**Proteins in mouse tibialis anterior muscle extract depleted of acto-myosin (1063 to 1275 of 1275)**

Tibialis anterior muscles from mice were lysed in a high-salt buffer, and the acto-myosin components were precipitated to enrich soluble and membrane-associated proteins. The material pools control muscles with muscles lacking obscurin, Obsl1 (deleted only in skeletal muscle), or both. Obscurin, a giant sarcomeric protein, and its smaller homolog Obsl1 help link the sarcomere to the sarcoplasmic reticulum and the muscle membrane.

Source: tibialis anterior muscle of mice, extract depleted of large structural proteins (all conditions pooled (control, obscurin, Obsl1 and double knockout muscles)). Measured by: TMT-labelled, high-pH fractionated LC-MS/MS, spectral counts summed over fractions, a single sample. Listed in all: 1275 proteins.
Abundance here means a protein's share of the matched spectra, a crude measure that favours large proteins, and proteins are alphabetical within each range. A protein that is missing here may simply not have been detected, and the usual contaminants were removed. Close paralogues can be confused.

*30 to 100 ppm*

| gene or accession | name |
| --- | --- |
| gi|1039730250 | CLIP-associating protein 1 isoform X5 |
| gi|1039732341 | paralemmin-1 isoform X1 |
| gi|1039732453 | prosaposin isoform X1 |
| gi|1039732693 | ubiquitin-conjugating enzyme E2 R1 isoform X1 |
| gi|1039736371 | signal transducer and activator of transcription 5B isoform X1 |
| gi|1039736699 | coronin-6 isoform X1 |
| gi|1039737226 | ATP synthase mitochondrial F1 complex assembly factor 2 isoform X4 |
| gi|1039738290 | bifunctional coenzyme A synthase isoform X1 |
| gi|1039738415 | la-related protein 1 isoform X2 |
| gi|1039743382 | ryanodine receptor 2 isoform X1 |
| gi|1039745483 | myosin-7 isoform X1 |
| gi|1039748421 | poly(rC)-binding protein 2 isoform X13 |
| gi|1039750829 | eukaryotic translation initiation factor 4 gamma 1 isoform X7 |
| gi|1039751698 | protein phosphatase 1F isoform X1 |
| gi|1039753673 | 39S ribosomal protein L2, mitochondrial isoform X2 |
| gi|1039754275 | 60S ribosomal protein L3-like isoform X1 |
| gi|1039755482 | cytochrome b5 isoform X1 |
| gi|1039756274 | E3 ubiquitin-protein ligase RNF14 isoform X1 |
| gi|1039758283 | protein O-GlcNAcase isoform X1 |
| gi|1039760221 | pyruvate dehydrogenase kinase, isozyme 1 isoform X3 |
| gi|1039764808 | tropomyosin alpha-3 chain isoform X4 |
| gi|1039767586 | dnaJ homolog subfamily C member 11 isoform X1 |
| gi|1039770106 | microtubule-associated protein RP/EB family member 3 isoform X2 |
| gi|1039774898 | serine/threonine-protein kinase WNK1 isoform X16 |
| gi|1039777523 | nucleobindin-1 isoform X1 |
| gi|1039791995 | 2-oxoisovalerate dehydrogenase subunit beta, mitochondrial isoform X2 |
| gi|1039792083 | ubiquitin conjugation factor E4 A isoform X3 |
| gi|1039794007 | 40S ribosomal protein S27-like isoform X1 |
| gi|1039796772 | translocon-associated protein subunit delta isoform X1 |
| gi|1039800773 | alpha-1-antitrypsin 1-4 isoform X1 |
| gi|109715818 | dehydrogenase/reductase SDR family member 11 precursor |
| gi|110431378 | utrophin |
| gi|110835723 | pre-mRNA-splicing factor ATP-dependent RNA helicase DHX15 isoform 2 |
| gi|111154109 | GTPase NRas precursor |
| gi|113199775 | acyl-CoA synthetase family member 3, mitochondrial precursor |
| gi|114326497 | laminin subunit beta-1 |
| gi|116063550 | fibronectin type III and SPRY domain-containing protein 2 |
| gi|116063575 | laforin |
| gi|116734815 | glucosylceramidase precursor |
| gi|116805315 | protein odr-4 homolog isoform 1 |
| gi|117606335 | pigment epithelium-derived factor precursor |
| gi|118150658 | protein NDRG1 |
| gi|12025532 | V-type proton ATPase 116 kDa subunit a isoform 1 isoform 1 |
| gi|120444910 | ras-related GTP-binding protein D |
| gi|123701966 | BTB/POZ domain-containing protein KCTD12 |
| gi|124248560 | telethonin |
| gi|124487061 | palladin isoform 4 |
| gi|124494256 | prolow-density lipoprotein receptor-related protein 1 precursor |
| gi|125656157 | U8 snoRNA-decapping enzyme |
| gi|126723478 | transmembrane protein 245 |
| gi|128485674 | potassium voltage-gated channel subfamily A member 7 |
| gi|12963569 | protein phosphatase 1 regulatory subunit 7 |
| gi|12963643 | 39S ribosomal protein L46, mitochondrial |
| gi|12963671 | collagen type IV alpha-3-binding protein isoform 1 |
| gi|13195638 | derlin-1 |
| gi|13384810 | acylphosphatase-1 |
| gi|13385492 | NADH dehydrogenase [ubiquinone] 1 alpha subcomplex subunit 6 |
| gi|13385778 | ubiquitin-conjugating enzyme E2 R2 |
| gi|13385872 | interleukin enhancer-binding factor 2 |
| gi|13385878 | sorting nexin-2 |
| gi|13386100 | NADH dehydrogenase [ubiquinone] 1 alpha subcomplex subunit 5 isoform 1 |
| gi|134053913 | 26S proteasome non-ATPase regulatory subunit 5 |
| gi|134288882 | collagen alpha-1(XV) chain precursor |
| gi|13654268 | GDP-L-fucose synthase |
| gi|14196340 | peptidyl-prolyl cis-trans isomerase E |
| gi|148227160 | cytosolic 5'-nucleotidase 1A |
| gi|148596934 | G-rich sequence factor 1 isoform 1 |
| gi|148747522 | cytochrome P450, family 2, subfamily d, polypeptide 22 |
| gi|14916479 | cation-dependent mannose-6-phosphate receptor precursor |
| gi|149251263 | ubiquitin-conjugating enzyme E2 L3 |
| gi|15042947 | 60S ribosomal protein L35a |
| gi|153791796 | myoferlin isoform 2 |
| gi|153792526 | ADP-ribosylation factor-like protein 1 |
| gi|153792649 | myosin-3 |
| gi|154689581 | SET and MYND domain-containing protein 5 |
| gi|158341634 | protein FAM160A1 |
| gi|158749640 | prolactin regulatory element-binding protein isoform 1 |
| gi|161484634 | catechol O-methyltransferase |
| gi|163644277 | AP-2 complex subunit alpha-2 |
| gi|165377206 | translocon-associated protein subunit alpha precursor |
| gi|170172589 | periaxin isoform L |
| gi|170784811 | regulator of nonsense transcripts 1 isoform b |
| gi|172072613 | CTP synthase 1 |
| gi|18699726 | vacuolar protein sorting-associated protein 4A |
| gi|19526884 | mannose-1-phosphate guanyltransferase alpha |
| gi|19526926 | ester hydrolase C11orf54 homolog |
| gi|19527048 | heterogeneous nuclear ribonucleoprotein F |
| gi|19527052 | cell division cycle protein 123 homolog |
| gi|19527236 | transmembrane emp24 domain-containing protein 4 precursor |
| gi|19745156 | importin-4 |
| gi|21312406 | ADP-dependent glucokinase precursor |
| gi|21313210 | thioredoxin-related transmembrane protein 2 isoform a precursor |
| gi|21313286 | mitochondrial fission regulator 1-like |
| gi|213512208 | threonine aldolase 1 |
| gi|21426893 | histone H1.5 |
| gi|21450187 | cat eye syndrome critical region protein 5 homolog precursor |
| gi|21450625 | eukaryotic initiation factor 4A-I isoform 1 |
| gi|21687182 | voltage-dependent calcium channel gamma-6 subunit |
| gi|21703344 | GTP-binding protein SAR1a |
| gi|21703764 | beta-lactamase-like protein 2 |
| gi|218505829 | tyrosine-protein phosphatase non-receptor type 3 |
| gi|22267448 | transmembrane protein 33 isoform 1 |
| gi|225543530 | C2 domain-containing protein 2 |
| gi|225735582 | hexokinase-1 isoform HK1-sb |
| gi|226051567 | ran GTPase-activating protein 1 |
| gi|226423871 | drebrin-like protein isoform 1 |
| gi|226423907 | 2',3'-cyclic-nucleotide 3'-phosphodiesterase isoform 2 |
| gi|227908782 | elongation factor-like GTPase 1 |
| gi|229608944 | torsin-1A-interacting protein 1 isoform 2 |
| gi|23346533 | phosphoethanolamine/phosphocholine phosphatase |
| gi|244790233 | echinoderm microtubule-associated protein-like 2 isoform 1 |
| gi|254281341 | 1-acyl-sn-glycerol-3-phosphate acyltransferase alpha precursor |
| gi|254540162 | propionyl-CoA carboxylase alpha chain, mitochondrial precursor |
| gi|254553291 | geranylgeranyl transferase type-2 subunit beta isoform 1 |
| gi|254587960 | serine/threonine-protein phosphatase PGAM5, mitochondrial isoform 2 |
| gi|254675115 | plectin isoform 12alpha |
| gi|254692911 | SEC23-interacting protein |
| gi|255003807 | calcium uptake protein 3, mitochondrial |
| gi|255003819 | transmembrane emp24 domain-containing protein 7 precursor |
| gi|255759902 | amine oxidase [flavin-containing] A |
| gi|256985203 | 28S ribosomal protein S29, mitochondrial isoform 2 |
| gi|25742730 | 60S ribosomal protein L32 |
| gi|260447056 | ubiquitin-associated domain-containing protein 1 |
| gi|270309140 | nucleoprotein TPR |
| gi|27229277 | threonine--tRNA ligase, cytoplasmic |
| gi|27369533 | nuclear pore complex protein Nup93 |
| gi|27370046 | glycerol-3-phosphate acyltransferase 3 |
| gi|27754056 | tubulin beta-6 chain |
| gi|27754118 | asporin preproprotein |
| gi|28076975 | adenylate kinase isoenzyme 6 |
| gi|28372479 | 40S ribosomal protein S25 |
| gi|28416440 | GTPase IMAP family member 4 isoform a |
| gi|28916687 | ras-related protein Rab-5B |
| gi|293597567 | fructose-bisphosphate aldolase A isoform 1 precursor |
| gi|29789128 | 28S ribosomal protein S30, mitochondrial |
| gi|29789323 | protein arginine N-methyltransferase 3 |
| gi|30424663 | putative transferase CAF17 homolog, mitochondrial isoform 1 precursor |
| gi|312433957 | microtubule-actin cross-linking factor 1 isoform 2 |
| gi|31542563 | dnaJ homolog subfamily C member 3 precursor |
| gi|31542602 | ELAV-like protein 1 |
| gi|31543971 | synaptobrevin homolog YKT6 |
| gi|31560247 | tumor protein D54 isoform b |
| gi|31560697 | histone H1.0 |
| gi|31980994 | dnaJ homolog subfamily C member 7 |
| gi|31982147 | GDH/6PGL endoplasmic bifunctional protein isoform 1 precursor |
| gi|31982330 | golgin subfamily A member 3 |
| gi|326806986 | tyrosine-protein kinase Yes |
| gi|33563284 | COP9 signalosome complex subunit 6 |
| gi|33859662 | synaptic vesicle membrane protein VAT-1 homolog |
| gi|33859751 | ras-related protein Rab-21 |
| gi|342307099 | putative adenosylhomocysteinase 3 isoform 1 |
| gi|344313177 | cell division control protein 42 homolog isoform 2 |
| gi|359806841 | evolutionarily conserved signaling intermediate in Toll pathway, mitochondrial precursor |
| gi|37718983 | ras-related protein Rab-35 |
| gi|397174798 | proline-rich basic protein 1 |
| gi|40254160 | ras-related protein Rap-2a precursor |
| gi|40807498 | ribonuclease UK114 |
| gi|41054806 | guanine nucleotide-binding protein G(i) subunit alpha-2 |
| gi|46909607 | UDP-N-acetylglucosamine--peptide N-acetylglucosaminyltransferase 110 kDa subunit isoform 1 |
| gi|47059051 | serine/threonine-protein phosphatase 2A 56 kDa regulatory subunit alpha isoform |
| gi|47059484 | histone-binding protein RBBP4 |
| gi|47271535 | signal recognition particle subunit SRP68 |
| gi|47523981 | probable aminopeptidase NPEPL1 |
| gi|51592076 | glucose-6-phosphate translocase |
| gi|56550079 | cingulin-like protein 1 |
| gi|56744242 | AP-1 complex subunit gamma-1 isoform 1 |
| gi|568907872 | obscurin-like protein 1 isoform X1 |
| gi|568908179 | kinesin-like protein KIF1A isoform X3 |
| gi|568924617 | lipopolysaccharide-responsive and beige-like anchor protein isoform X3 |
| gi|568934741 | peroxisomal acyl-coenzyme A oxidase 3 isoform X4 |
| gi|568936939 | paxillin isoform X1 |
| gi|568937407 | vacuolar protein sorting-associated protein 29 isoform X1 |
| gi|568938051 | NADPH--cytochrome P450 reductase isoform X1 |
| gi|568939230 | sister chromatid cohesion protein PDS5 homolog B isoform X1 |
| gi|568949925 | caseinolytic peptidase B protein homolog isoform X1 |
| gi|568952442 | 60S acidic ribosomal protein P2 isoform X1 |
| gi|568955843 | phosphorylase b kinase regulatory subunit beta isoform X2 |
| gi|568960677 | acidic leucine-rich nuclear phosphoprotein 32 family member A isoform X2 |
| gi|568961221 | tropomyosin alpha-1 chain isoform X5 |
| gi|568978634 | alpha-actinin-1 isoform X4 |
| gi|568987678 | gamma-sarcoglycan isoform X1 |
| gi|568987692 | LIM domain-binding protein 3 isoform X4 |
| gi|568995942 | glycogen synthase kinase-3 beta isoform X1 |
| gi|568997213 | ATP synthase-coupling factor 6, mitochondrial isoform X1 |
| gi|568997334 | intersectin-1 isoform X5 |
| gi|658132466 | tropomyosin alpha-3 chain isoform Tpm3.12st |
| gi|6671569 | 60S acidic ribosomal protein P0 |
| gi|6680019 | glutamate--cysteine ligase regulatory subunit |
| gi|6680806 | bisphosphoglycerate mutase |
| gi|6680924 | cofilin-1 |
| gi|6681069 | cysteine and glycine-rich protein 1 |
| gi|6753448 | tripeptidyl-peptidase 1 preproprotein |
| gi|6753618 | D-dopachrome decarboxylase |
| gi|6753798 | prothrombin preproprotein |
| gi|6754086 | glutathione S-transferase Mu 5 |
| gi|6754476 | sarcospan isoform 1 |
| gi|6754564 | phytanoyl-CoA dioxygenase, peroxisomal precursor |
| gi|6754954 | sequestosome-1 isoform 1 |
| gi|6755210 | 26S proteasome non-ATPase regulatory subunit 13 |
| gi|6755358 | 60S ribosomal protein L8 |
| gi|6755376 | 40S ribosomal protein S7 |
| gi|6755690 | syntaxin-binding protein 3 |
| gi|72004262 | NADH dehydrogenase [ubiquinone] iron-sulfur protein 5 |
| gi|7305443 | 60S ribosomal protein L7a |
| gi|752507732 | paralemmin A kinase anchor protein |
| gi|755518998 | retinol dehydrogenase 13 isoform X1 |
| gi|755539955 | RNA-binding protein Musashi homolog 2 isoform X7 |
| gi|84490382 | histone-lysine N-methyltransferase SETD7 |
| gi|84781781 | 28 kDa heat- and acid-stable phosphoprotein |
| gi|89001109 | guanine nucleotide-binding protein subunit alpha-13 |
| gi|90093343 | protein-glutamate O-methyltransferase |
| gi|9790017 | prostaglandin E synthase 3 |
| gi|9790219 | destrin |